== Rattus norvegicus Protein S100-G (S100g) ==

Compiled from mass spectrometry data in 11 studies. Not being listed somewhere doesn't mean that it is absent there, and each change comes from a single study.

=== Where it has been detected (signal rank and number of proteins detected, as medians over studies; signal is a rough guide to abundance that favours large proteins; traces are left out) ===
- bronchoalveolar lavage fluid; no. 260 of 1100 (1 study)
- lung; no. 600 of 5100 (3 studies, 210 to 1100)
- neurointermediate lobe of pituitary; no. 1800 of 7400 (2 studies, 1500 to 2000)
- kidney; no. 3800 of 7600 (2 studies, 3700 to 3800)
- kidney tubules; no. 3400 of 5900 (1 study)

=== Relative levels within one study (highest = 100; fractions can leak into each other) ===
- lung 100, kidney 8
- lung 100
- angiotumoroids 100

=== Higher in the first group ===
- angiotumoroid (tumor cells plus microvascular fragments) vs microvascular fragment spheroid, in angiotumoroids of primary rat breast tumor cells co-cultured with adipose-derived microvascular fragments in low-attachment culture vs spheroids of rat adipose-derived microvascular fragments grown in low-attachment culture: quantified only in Angiotumoroid (n=4)

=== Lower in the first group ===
- bile acid diet (1% w/w, 10 days) vs control diet, in colonic epithelial cells isolated from male Wistar Munich rats: 3.2× (n=5)

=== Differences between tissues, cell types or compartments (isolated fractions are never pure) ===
- kidney vs lung, in Rattus norvegicus: 11× lower (n=8, technical repeats)